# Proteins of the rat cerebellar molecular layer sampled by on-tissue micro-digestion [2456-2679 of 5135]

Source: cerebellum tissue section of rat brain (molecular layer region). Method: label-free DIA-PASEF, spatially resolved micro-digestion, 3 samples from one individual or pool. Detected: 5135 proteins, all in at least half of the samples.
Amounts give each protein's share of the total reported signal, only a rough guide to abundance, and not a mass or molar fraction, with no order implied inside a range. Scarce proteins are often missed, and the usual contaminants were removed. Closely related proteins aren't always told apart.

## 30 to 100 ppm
  Abcb1
  Abcf1
  Acaca
  Actn1
  Actr3b
  Adissp
  Ago1
  Ankrd13d
  Anln
  Apba2
  Apbb1
  Arf4
  Arfgef2
  Arhgap5
  Arl2
  Armc8
  Atox1
  Atp6ap2
  Braf
  C8h11orf54
  Cacnb3
  Cadm2
  Camsap1
  Camsap2
  Chtop
  Clasp1
  Cog1
  Col12a1
  Col6a1
  Coq5
  Csk
  Cyp51a1
  D2hgdh
  Daam2
  Dennd10
  Dlgap3
  Dnm2
  Dzank1
  Efl1
  Ergic1
  Erlec1
  Exoc2
  Fam117b
  Fam120b
  Fbxo7
  Fkbp15
  Fry
  G2
  Gorasp2
  Hectd4
  Hspa13
  Igbp1
  Igsf11
  Inpp5f
  Kif5a
  Lrpap1
  Lrrc40
  Macrod2
  Map3k5
  Mical3
  Mogs
  Mrps23
  Mycbp
  Naprt
  Nat8l
  Ncbp2
  Ndufab1
  Nedd4
  Negr1
  Nt5c3b
  Numa1
  Ostf1
  Pcyox1l
  Pde12
  Pde4b
  Pef1
  Pex19
  Pithd1
  Ppp1r12b
  Prep
  Prrc2a
  Q642A4 – UPF0598 protein C8orf82 homolog
  Rabgap1
  Ralgapa1
  Ranbp2
  Rcan1
  Rcc2
  Rhog
  Rpl11
  Rps24
  Sco1
  Sec13
  Sec23ip
  Skic2
  Slc16a1
  Slc25a1
  Slc27a4
  Smarca5
  Snap29
  Snx15
  Sphk2
  Sqor
  Srr
  Srsf11
  Taok2
  Tbcel
  Tfrc
  Tgm2
  Tkfc
  Tnpo3
  Top1
  Trim32
  Trir
  Tstd3
  Uap1l1
  Ubash3b
  Ube2r2
  Ubxn6
  Usp6nl
  Vamp3
  Vbp1
  Vps53
  Zfr

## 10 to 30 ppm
  Aadat
  Acbd6
  Adcy5
  Adprs
  Agfg2
  Akt2
  Ank3
  Apba1
  Arhgef11
  Arl15
  Atg2b
  Atl1
  Atxn10
  Bzw1
  Cacna1g
  Cars1
  Cdk16
  Chmp3
  Chmp7
  Clcn2
  Clstn3
  Coro6
  Csnk2b
  Dip2a
  Dip2c
  Dpf3
  Dpy30
  Dusp10
  Eif2b3
  Eif3l
  Eif4e
  Fam91a1
  Fam98c
  Fech
  Fhit
  Flii
  Git2
  Grm2
  Kif3b
  Kif3c
  LOC103692210
  Lrrfip1
  Lyrm7
  Map2k7
  Mb21d2
  Miga2
  Mrm3
  Mrps26
  Mrps34
  Mtss1
  Mxra7
  Myadm
  Nae1
  Ncoa1
  Ncoa5
  Ndufaf2
  Nid1
  Nmt2
  Nol3
  Nomo1
  Nrbp2
  Nudt2
  Olfm1
  Pacs2
  Plcd3
  Plppr4
  Pnma8b
  Ppp3cc
  Psmb5
  Ptpmt1
  Rab15
  Rab4b
  Ranbp10
  Rpap3
  Rpl23
  Scg3
  Scn1a
  Sec16a
  Serpina3n
  Sez6l2
  Smad4
  Smarca2
  Smarca4
  Smarce1
  Smc3
  Snapin
  Sphkap
  Srrt
  Stk11
  Stk25
  Stx4
  Tax1bp1
  Tiprl
  Tmt1a
  Tp53bp1
  Trappc8
  Ube4a
  Vps37c
  Wdr11
  Wdr82
  Zfyve1